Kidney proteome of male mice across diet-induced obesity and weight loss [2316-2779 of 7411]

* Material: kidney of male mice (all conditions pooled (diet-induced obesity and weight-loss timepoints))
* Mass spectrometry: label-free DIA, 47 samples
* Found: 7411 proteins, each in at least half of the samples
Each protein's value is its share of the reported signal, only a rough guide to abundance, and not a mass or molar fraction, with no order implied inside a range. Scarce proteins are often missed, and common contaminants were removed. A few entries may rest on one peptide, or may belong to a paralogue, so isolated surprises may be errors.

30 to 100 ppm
symbol	protein
A1cf	APOBEC1 complementation factor
Aak1	AP2-associated protein kinase 1
Aamdc	Mth938 domain-containing protein
Abcb10	ATP-binding cassette sub-family B member 10, mitochondrial
Abcf1	ATP-binding cassette sub-family F member 1
Acss3	Acyl-CoA synthetase short-chain family member 3, mitochondrial
Actl6a	Actin-like protein 6A
Adck5	Uncharacterized aarF domain-containing protein kinase 5
Ado	2-aminoethanethiol dioxygenase
Adprs	ADP-ribosylhydrolase ARH3
Afdn	Afadin
Agpat1	1-acyl-sn-glycerol-3-phosphate acyltransferase alpha
Ahsg	Alpha-2-HS-glycoprotein
Anks4b	Ankyrin repeat and SAM domain-containing protein 4B
Anxa13	Annexin A13
Ap3m1	AP-3 complex subunit mu-1
Ap3s1	AP-3 complex subunit sigma-1
Apoc1	Apolipoprotein C-I
Appl1	DCC-interacting protein 13-alpha
Arfgap2	ADP-ribosylation factor GTPase-activating protein 2
Arfgef1	Brefeldin A-inhibited guanine nucleotide-exchange protein 1
Arglu1	Arginine and glutamate-rich protein 1
Arhgap18	Rho GTPase-activating protein 18
Arhgef6	Rho guanine nucleotide exchange factor 6
Arhgef7	Rho guanine nucleotide exchange factor 7
Arl2	ADP-ribosylation factor-like protein 2
Arl8b	ADP-ribosylation factor-like protein 8B
Arpp19	cAMP-regulated phosphoprotein 19
Atl2	Atlastin-2
Atp13a1	Endoplasmic reticulum transmembrane helix translocase
Atp6v0a1	V-type proton ATPase 116 kDa subunit a 1
Atp6v0d2	V-type proton ATPase subunit d 2
Atp6v1c2	V-type proton ATPase subunit C 2
Aurkaip1	Small ribosomal subunit protein mS38
Bclaf1	Bcl-2-associated transcription factor 1
Birc6	Dual E2 ubiquitin-conjugating enzyme/E3 ubiquitin-protein ligase BIRC6
Brcc3dc	Lys-63-specific deubiquitinase BRCC36-like
Btf3	Transcription factor BTF3
Carhsp1	Calcium-regulated heat stable protein 1
Casp6	Caspase-6
Cbx3	Chromobox protein homolog 3
Ccdc47	PAT complex subunit CCDC47
Ccdc90b	Coiled-coil domain-containing protein 90B, mitochondrial
Ccin	Calicin
Ccs	Copper chaperone for superoxide dismutase
Cd151	CD151 antigen
Cdc42bpb	Serine/threonine-protein kinase MRCK beta
Cdhr2	Cadherin-related family member 2
Cdv3	Protein CDV3
Celf1	CUGBP Elav-like family member 1
Ces1e	Carboxylesterase 1E
Cfh	Complement factor H
Cfl2	Cofilin-2
Cgref1	Cell growth regulator with EF hand domain protein 1
Chchd1	Small ribosomal subunit protein mS37
Chd4	Chromodomain-helicase-DNA-binding protein 4
Chmp1b1	Charged multivesicular body protein 1B1
Ckap5	Cytoskeleton-associated protein 5
Clca3a1	Calcium-activated chloride channel regulator 3A-1
Cldn7	Claudin-7
Clrn3	Clarin-3
Cmc2	COX assembly mitochondrial protein 2 homolog
Cnih4	Protein cornichon homolog 4
Cnn1	Calponin-1
Cnot1	CCR4-NOT transcription complex subunit 1
Cnot9	CCR4-NOT transcription complex subunit 9
Coa7	Cytochrome c oxidase assembly factor 7
Cog8	Conserved oligomeric Golgi complex subunit 8
Commd6	COMM domain-containing protein 6
Commd7	COMM domain-containing protein 7
Cops6	COP9 signalosome complex subunit 6
Coq4	Ubiquinone biosynthesis protein COQ4 homolog, mitochondrial
Coq5	2-methoxy-6-polyprenyl-1,4-benzoquinol methylase, mitochondrial
Coq8b	Atypical kinase COQ8B, mitochondrial
Cox14	Cytochrome c oxidase assembly protein COX14
Cox17	Cytochrome c oxidase copper chaperone
Cox7a2l	Cytochrome c oxidase subunit 7A2-like, mitochondrial
Cpsf1	Cleavage and polyadenylation specificity factor subunit 1
Creg1	Protein CREG1
Crym	Ketimine reductase mu-crystallin
Csnk1a1	Casein kinase I isoform alpha
Csnk2b	Casein kinase II subunit beta
Cst3	Cystatin-C
Ctbp1	C-terminal-binding protein 1
Cul2	Cullin-2
Cul5	Cullin-5
Cuta	Protein CutA
Cyp4a10	Cytochrome P450 4A10
Dcaf8	DDB1- and CUL4-associated factor 8
Dcn	Decorin
Dcun1d1	DCN1-like protein 1
Ddo	D-aspartate oxidase
Ddx21	Nucleolar RNA helicase 2
Ddx46	Probable ATP-dependent RNA helicase DDX46
Dennd10	DENN domain-containing protein 10
Dhrs3	Short-chain dehydrogenase/reductase 3
Dkc1	H/ACA ribonucleoprotein complex subunit DKC1
Dmac2l	ATP synthase subunit s, mitochondrial
Dnajc1	DnaJ homolog subfamily C member 1
Drg2	Developmentally-regulated GTP-binding protein 2
Ecpas	Proteasome adapter and scaffold protein ECM29
Edf1	Endothelial differentiation-related factor 1
Eef1e1	Eukaryotic translation elongation factor 1 epsilon-1
Efhd2	EF-hand domain-containing protein D2
Efr3a	Protein EFR3 homolog A
Eif1	Eukaryotic translation initiation factor 1
Eif2s3x	Eukaryotic translation initiation factor 2 subunit 3, X-linked
Eif4g3	Eukaryotic translation initiation factor 4 gamma 3
Eif5b	Eukaryotic translation initiation factor 5B
Emc6	ER membrane protein complex subunit 6
Eng	Endoglin
Epb41l1	Band 4.1-like protein 1
Eps15	Epidermal growth factor receptor substrate 15
Eps8	Epidermal growth factor receptor kinase substrate 8
Erap1	Endoplasmic reticulum aminopeptidase 1
Erg28	Ergosterol biosynthetic protein 28 homolog
Ermp1	Endoplasmic reticulum metallopeptidase 1
Ero1a	ERO1-like protein alpha
Esyt1	Extended synaptotagmin-1
Etfrf1	Electron transfer flavoprotein regulatory factor 1
Eva1a	Protein eva-1 homolog A
Exoc4	Exocyst complex component 4
Fam98a	Protein FAM98A
Fam98b	Protein FAM98B
Far1	Fatty acyl-CoA reductase 1
Fbxo7	F-box only protein 7
Fdx1	Adrenodoxin, mitochondrial
Fermt1	Fermitin family homolog 1
Fkbp8	Peptidyl-prolyl cis-trans isomerase FKBP8
Flad1	FAD synthase
Flot2	Flotillin-2
Folr1	Folate receptor alpha
Fuca1	Tissue alpha-L-fucosidase
Fxr1	RNA-binding protein FXR1
Fxr2	RNA-binding protein FXR2
Gadd45gip1	Large ribosomal subunit protein mL64
Gak	Cyclin-G-associated kinase
Galnt3	Polypeptide N-acetylgalactosaminyltransferase 3
Gamt	Guanidinoacetate N-methyltransferase
Gapvd1	GTPase-activating protein and VPS9 domain-containing protein 1
Gar1	H/ACA ribonucleoprotein complex subunit 1
Ggact	Gamma-glutamylaminecyclotransferase
Glb1l	Beta-galactosidase-1-like protein
Gltp	Glycolipid transfer protein
Gnpda2	Glucosamine-6-phosphate deaminase 2
Gopc	Golgi-associated PDZ and coiled-coil motif-containing protein
Gpam	Glycerol-3-phosphate acyltransferase 1, mitochondrial
Gpt	Alanine aminotransferase 1
Grsf1	G-rich sequence factor 1
Gsk3b	Glycogen synthase kinase-3 beta
Gtpbp1	GTP-binding protein 1
H2-Ab1	H-2 class II histocompatibility antigen, A beta chain
Hccs	Holocytochrome c-type synthase
Hdac6	Protein deacetylase HDAC6
Hmgn5	High mobility group nucleosome-binding domain-containing protein 5
Hmox2	Heme oxygenase 2
Hnrnpll	Heterogeneous nuclear ribonucleoprotein L-like
Hpcal1	Hippocalcin-like protein 1
Hpd	4-hydroxyphenylpyruvate dioxygenase
Hsbp1	Heat shock factor-binding protein 1
Hscb	Iron-sulfur cluster co-chaperone protein HscB
Hsdl1	Inactive hydroxysteroid dehydrogenase-like protein 1
Hspa12b	Heat shock 70 kDa protein 12B
Hspb1	Heat shock protein beta-1
Htt	Huntingtin
Huwe1	E3 ubiquitin-protein ligase HUWE1
Igbp1	Immunoglobulin-binding protein 1
Igf2r	Cation-independent mannose-6-phosphate receptor
Igkv6-17	Immunoglobulin kappa chain variable 6-17
Inpp5b	Type II inositol 1,4,5-trisphosphate 5-phosphatase
Ints1	Integrator complex subunit 1
Ipo5	Importin-5
Ipo7	Importin-7
Iscu	Iron-sulfur cluster assembly enzyme ISCU
Itgav	Integrin alpha-V
Jup	Junction plakoglobin
Kcna10	Potassium voltage-gated channel subfamily A member 10
Kpna6	Importin subunit alpha-7
Kras	GTPase KRas
Lama1	Laminin subunit alpha-1
Lamtor3	Ragulator complex protein LAMTOR3
Lonp2	Lon protease homolog 2, peroxisomal
Lrrc8d	Volume-regulated anion channel subunit LRRC8D
Lsm14a	Protein LSM14 homolog A
Lsm2	U6 snRNA-associated Sm-like protein LSm2
Lsm8	U6 snRNA-associated Sm-like protein LSm8
Luc7l3	Luc7-like protein 3
Magoh	Protein mago nashi homolog
Man1a1	Mannosyl-oligosaccharide 1,2-alpha-mannosidase IA
Man2c1	Alpha-mannosidase 2C1
Manf	Mesencephalic astrocyte-derived neurotrophic factor
Map2k6	Dual specificity mitogen-activated protein kinase kinase 6
Mcam	Cell surface glycoprotein MUC18
Mcat	Malonyl-CoA-acyl carrier protein transacylase, mitochondrial
Me3	NADP-dependent malic enzyme, mitochondrial
Med4	Mediator of RNA polymerase II transcription subunit 4
Metap1	Methionine aminopeptidase 1
Mindy1	Ubiquitin carboxyl-terminal hydrolase MINDY-1
Mipep	Mitochondrial intermediate peptidase
Mmaa	Methylmalonic aciduria type A homolog, mitochondrial
Mrpl1	Large ribosomal subunit protein uL1m
Mrpl13	Large ribosomal subunit protein uL13m
Mrpl19	Large ribosomal subunit protein bL19m
Mrpl2	Large ribosomal subunit protein uL2m
Mrpl28	Large ribosomal subunit protein bL28m
Mrpl3	Large ribosomal subunit protein uL3m
Mrpl34	Large ribosomal subunit protein bL34m
Mrpl38	Large ribosomal subunit protein mL38
Mrpl39	Large ribosomal subunit protein mL39
Mrpl41	Large ribosomal subunit protein mL41
Mrpl43	Large ribosomal subunit protein mL43
Mrpl44	Large ribosomal subunit protein mL44
Mrpl46	Large ribosomal subunit protein mL46
Mrpl50	Large ribosomal subunit protein mL50
Mrpl53	Large ribosomal subunit protein mL53
Mrps11	Small ribosomal subunit protein uS11m
Mrps2	Small ribosomal subunit protein uS2m
Mrps9	Small ribosomal subunit protein uS9m
Mrrf	Ribosome-recycling factor, mitochondrial
Msrb2	Methionine-R-sulfoxide reductase B2, mitochondrial
Mtif2	Translation initiation factor IF-2, mitochondrial
Mttp	Microsomal triglyceride transfer protein large subunit
Mvd	Diphosphomevalonate decarboxylase
Mycbp	c-Myc-binding protein
Myef2	Myelin expression factor 2
Myo1a	Unconventional myosin-Ia
Naa15	N-alpha-acetyltransferase 15, NatA auxiliary subunit
Naa50	N-alpha-acetyltransferase 50
Nans	N-acetylneuraminate-9-phosphate synthase
Nars2	Asparaginyl-tRNA synthetase
Ncald	Neurocalcin-delta
Ncstn	Nicastrin
Ndufaf4	NADH dehydrogenase [ubiquinone] 1 alpha subcomplex assembly factor 4
Necap1	Adaptin ear-binding coat-associated protein 1
Nectin1	Nectin-1
Nedd4l	E3 ubiquitin-protein ligase NEDD4-like
Nln	Neurolysin, mitochondrial
Nrdc	Nardilysin
Nucb2	Nucleobindin-2
Nudt2	Bis(5'-nucleosyl)-tetraphosphatase [asymmetrical]
Nudt4	Diphosphoinositol polyphosphate phosphohydrolase 2
Nup54	Nuclear pore complex protein Nup54
Nup93	Nuclear pore complex protein Nup93
Nutf2	Nuclear transport factor 2
Ogt	UDP-N-acetylglucosamine--peptide N-acetylglucosaminyltransferase 110 kDa subunit
Oma1	Metalloendopeptidase OMA1, mitochondrial
Opa3	Optic atrophy 3 protein homolog
Osbpl3	Oxysterol-binding protein-related protein 3
P01631	Ig kappa chain V-II region 26-10
P03987	Ig gamma-3 chain C region
P33monox	Putative monooxygenase p33MONOX
Pacsin3	Protein kinase C and casein kinase II substrate protein 3
Pafah1b3	Platelet-activating factor acetylhydrolase IB subunit alpha1
Paip1	Polyadenylate-binding protein-interacting protein 1
Palld	Palladin
Pals1	Protein PALS1
Pam16	Mitochondrial import inner membrane translocase subunit TIM16
Parl	Presenilin-associated rhomboid-like protein, mitochondrial
Parvb	Beta-parvin
Pawr	PRKC apoptosis WT1 regulator protein
Pcdha4	Protocadherin alpha-4
Pck2	Phosphoenolpyruvate carboxykinase [GTP], mitochondrial
Pcyt1a	Choline-phosphate cytidylyltransferase A
Pde4c	3',5'-cyclic-AMP phosphodiesterase 4C
Pdia5	Protein disulfide-isomerase A5
Pdlim7	PDZ and LIM domain protein 7
Pdxdc1	Pyridoxal-dependent decarboxylase domain-containing protein 1
Pex1	Peroxisomal ATPase PEX1
Pex11a	Peroxisomal membrane protein 11A
Pex11b	Peroxisomal membrane protein 11B
Pex16	Peroxisomal membrane protein PEX16
Pfn3	Profilin-3
Phf5a	PHD finger-like domain-containing protein 5A
Phyhd1	Phytanoyl-CoA dioxygenase domain-containing protein 1
Pisd	Phosphatidylserine decarboxylase proenzyme, mitochondrial
Pkp4	Plakophilin-4
Plbd2	Putative phospholipase B-like 2
Plekha6	Pleckstrin homology domain-containing family A member 6
Plekhg3	Pleckstrin homology domain-containing family G member 3
Plin3	Perilipin-3
Plscr2	Phospholipid scramblase 2
Pnkd	Probable thioesterase PNKD
Ppme1	Protein phosphatase methylesterase 1
Ppox	Protoporphyrinogen oxidase
Ppp2r2a	Serine/threonine-protein phosphatase 2A 55 kDa regulatory subunit B alpha isoform
Ppp2r5e	Serine/threonine-protein phosphatase 2A 56 kDa regulatory subunit epsilon isoform
Ppp3ca	Protein phosphatase 3 catalytic subunit alpha
Ppp3cb	Serine/threonine-protein phosphatase 2B catalytic subunit beta isoform
Ppp5c	Serine/threonine-protein phosphatase 5
Ppt2	Lysosomal thioesterase PPT2
Prkcd	Protein kinase C delta type
Prmt1	Protein arginine N-methyltransferase 1
Prmt5	Protein arginine N-methyltransferase 5
Prom1	Prominin-1
Prpf31	U4/U6 small nuclear ribonucleoprotein Prp31
Prrc1	Protein PRRC1
Prune1	Exopolyphosphatase PRUNE1
Psat1	Phosphoserine aminotransferase
Psmd9	26S proteasome non-ATPase regulatory subunit 9
Ptgds	Prostaglandin-H2 D-isomerase
Ptgr1	Prostaglandin reductase 1
Ptgs1	Prostaglandin G/H synthase 1
Pth1r	Parathyroid hormone/parathyroid hormone-related peptide receptor
Ptk2	Focal adhesion kinase 1
Ptpra	Receptor-type tyrosine-protein phosphatase alpha
Ptrh2	Peptidyl-tRNA hydrolase 2, mitochondrial
Qki	KH domain-containing RNA-binding protein QKI
Rab11fip5	Rab11 family-interacting protein 5
Rab22a	Ras-related protein Rab-22A
Rab27a	Ras-related protein Rab-27A
Rab34	Ras-related protein Rab-34
Rab3ip	Rab-3A-interacting protein
Rab6b	Ras-related protein Rab-6B
Rabif	Guanine nucleotide exchange factor MSS4
Rad54l	DNA repair and recombination protein RAD54-like
Rbpms2	RNA-binding protein with multiple splicing 2
Rcc2	Protein RCC2
Rdh13	Retinol dehydrogenase 13
Rimoc1	RAB7A-interacting MON1-CCZ1 complex subunit 1
RtcA	RNA 3'-terminal phosphate cyclase
Ruvbl1	RuvB-like 1
Sart3	Spliceosome associated factor 3, U4/U6 recycling protein
Scamp4	Secretory carrier-associated membrane protein 4
Scarb2	Lysosome membrane protein 2
Sccpdh	Saccharopine dehydrogenase-like oxidoreductase
Sclt1	Sodium channel and clathrin linker 1
Sco2	Protein SCO2 homolog, mitochondrial
Scrib	Protein scribble homolog
Scrn3	Secernin-3
Scyl2	SCY1-like protein 2
Sec24a	Protein transport protein Sec24A
Sec63	Translocation protein SEC63 homolog
Selenoo	Protein adenylyltransferase SelO, mitochondrial
Sf3a1	Splicing factor 3A subunit 1
Sf3a2	Splicing factor 3A subunit 2
Sf3a3	Splicing factor 3A subunit 3
Sgpl1	Sphingosine-1-phosphate lyase 1
Sh3gl1	Endophilin-A2
Sirt2	NAD-dependent protein deacetylase sirtuin-2
Sirt5	NAD-dependent protein deacylase sirtuin-5, mitochondrial
Skic8	Superkiller complex protein 8
Skor2	SKI family transcriptional corepressor 2
Slc12a5	Solute carrier family 12 member 5
Slc17a1	Sodium-dependent phosphate transport protein 1
Slc1a1	Excitatory amino acid transporter 3
Slc22a13	Solute carrier family 22 member 13
Slc22a27	Solute carrier family 22 member 27
Slc27a4	Long-chain fatty acid transport protein 4
Slc2a1	Solute carrier family 2, facilitated glucose transporter member 1
Slc5a11	Sodium/myo-inositol cotransporter 2
Slc6a6	Sodium- and chloride-dependent taurine transporter
Slc7a7	Y+L amino acid transporter 1
Slc9a3	Sodium/hydrogen exchanger 3
Slco1a4	Solute carrier organic anion transporter family member 1A4
Slco1a6	Solute carrier organic anion transporter family member 1A6
Slco3a1	Solute carrier organic anion transporter family member 3A1
Smc3	Structural maintenance of chromosomes protein 3
Smdt1	Essential MCU regulator, mitochondrial
Smu1	WD40 repeat-containing protein SMU1
Snap29	Synaptosomal-associated protein 29
Snf8	Vacuolar-sorting protein SNF8
Spg7	Mitochondrial inner membrane m-AAA protease component paraplegin
Srm	Spermidine synthase
Srp14	Signal recognition particle 14 kDa protein
Srp9	Signal recognition particle 9 kDa protein
Srsf5	Serine/arginine-rich splicing factor 5
Srsf6	Serine/arginine-rich splicing factor 6
Ssr3	Translocon-associated protein subunit gamma
Ssrp1	FACT complex subunit SSRP1
Stat5a	Signal transducer and activator of transcription 5A
Stx4	Syntaxin-4
Stxbp2	Syntaxin-binding protein 2
Synj2bp	Synaptojanin-2-binding protein
Synpo	Synaptopodin
Tax1bp1	Tax1-binding protein 1 homolog
Tbc1d9b	TBC1 domain family member 9B
Tbcel	Tubulin-specific chaperone cofactor E-like protein
Tcea1	Transcription elongation factor A protein 1
Tfip11	Tuftelin-interacting protein 11
Thbs1	Thrombospondin-1
Thop1	Thimet oligopeptidase
Thumpd1	THUMP domain-containing protein 1
Thumpd3	tRNA (guanine(6)-N(2))-methyltransferase THUMP3
Timm10b	Mitochondrial import inner membrane translocase subunit Tim10 B
Timm22	Mitochondrial import inner membrane translocase subunit Tim22
Timm8b	Mitochondrial import inner membrane translocase subunit Tim8 B
Tm9sf3	Transmembrane 9 superfamily member 3
Tmed5	Transmembrane emp24 domain-containing protein 5
Tmem126b	Complex I assembly factor TMEM126B, mitochondrial
Tmem160	Transmembrane protein 160
Tmem167a	Protein kish-A
Tmem214	Transmembrane protein 214
Tmem9b	Transmembrane protein 9B
Tmprss13	Transmembrane protease serine 13
Tns2	Tensin-2
Tns3	Tensin-3
Tollip	Toll-interacting protein
Tom1l2	TOM1-like protein 2
Tpr	Nucleoprotein TPR
Trappc1	Trafficking protein particle complex subunit 1
Trappc2l	Trafficking protein particle complex subunit 2-like protein
Trappc3	Trafficking protein particle complex subunit 3
Trim25	E3 ubiquitin/ISG15 ligase TRIM25
Tsg101	Tumor susceptibility gene 101 protein
Tubb1	Tubulin beta-1 chain
Txn2	Thioredoxin, mitochondrial
Uaca	Uveal autoantigen with coiled-coil domains and ankyrin repeats
Uba5	Ubiquitin-like modifier-activating enzyme 5
Ube2v2	Ubiquitin-conjugating enzyme E2 variant 2
Ube3a	Ubiquitin-protein ligase E3A
Ubfd1	Ubiquitin domain-containing protein UBFD1
Ubr4	E3 ubiquitin-protein ligase UBR4
Uchl1	Ubiquitin carboxyl-terminal hydrolase isozyme L1
Uck1	Uridine-cytidine kinase 1
Ufsp1	Ufm1-specific protease 1
Ufsp2	Ufm1-specific protease 2
Ugt1a6	UDP-glucuronosyltransferase 1A6
Ugt8	2-hydroxyacylsphingosine 1-beta-galactosyltransferase
Umps	Uridine 5'-monophosphate synthase
Usp24	Ubiquitin carboxyl-terminal hydrolase 24
Vkorc1l1	Vitamin K epoxide reductase complex subunit 1-like protein 1
Vps25	Vacuolar protein-sorting-associated protein 25
Vps26b	Vacuolar protein sorting-associated protein 26B
Vps35l	VPS35 endosomal protein-sorting factor-like
Vps36	Vacuolar protein-sorting-associated protein 36
Vps45	Vacuolar protein sorting-associated protein 45
Vps4a	Vacuolar protein sorting-associated protein 4A
Vps51	Vacuolar protein sorting-associated protein 51 homolog
Vtn	Vitronectin
Washc4	WASH complex subunit 4
Wdr11	WD repeat-containing protein 11
Wdr5	WD repeat-containing protein 5
Wdr91	WD repeat-containing protein 91
Wls	Protein wntless homolog
Xpnpep3	Xaa-Pro aminopeptidase 3
Yars2	Tyrosine--tRNA ligase, mitochondrial
Yme1l1	ATP-dependent zinc metalloprotease YME1L1
Ythdf1	YTH domain-containing family protein 1
Znf207	BUB3-interacting and GLEBS motif-containing protein ZNF207

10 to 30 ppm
gene	protein
Alg2	Alpha-1,3/1,6-mannosyltransferase ALG2
Atp6v0a2	V-type proton ATPase 116 kDa subunit a 2
Babam2	BRISC and BRCA1-A complex member 2
Btg3	Protein BTG3
Cachd1	VWFA and cache domain-containing protein 1
Col15a1	Collagen alpha-1(XV) chain
Entpd1	Ectonucleoside triphosphate diphosphohydrolase 1
Fam234a	Protein FAM234A
Gramd1b	Protein Aster-B
Kl	Klotho
Lmcd1	LIM and cysteine-rich domains protein 1
Mcfd2	Multiple coagulation factor deficiency protein 2 homolog
Mia2	Melanoma inhibitory activity protein 2
Mocs2	Molybdopterin synthase sulfur carrier subunit
Niban2	Protein Niban 2
Nphs2	Podocin
Oxnad1	Oxidoreductase NAD-binding domain-containing protein 1
Pdzd11	PDZ domain-containing protein 11
Pex14	Peroxisomal membrane protein PEX14
Prdx4	Peroxiredoxin-4
Safb2	Scaffold attachment factor B2
Slc5a3	Sodium/myo-inositol cotransporter
Tnfaip8	Tumor necrosis factor alpha-induced protein 8
Ublcp1	Ubiquitin-like domain-containing CTD phosphatase 1
Vasp	Vasodilator-stimulated phosphoprotein